Bisphosphoglycerate mutase (BPGM) in Macaca fascicularis [Q4R6L7]

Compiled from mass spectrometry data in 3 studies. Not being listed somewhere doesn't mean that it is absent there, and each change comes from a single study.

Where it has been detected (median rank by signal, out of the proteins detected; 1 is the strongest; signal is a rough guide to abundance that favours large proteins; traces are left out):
spinal cord — rank 1300 of 5200 (1 study)
sperm — rank 1000 of 1500 (1 study)
liver — rank 2500 of 4300 (1 study)
cerebral cortex — rank 2900 of 5300 (1 study)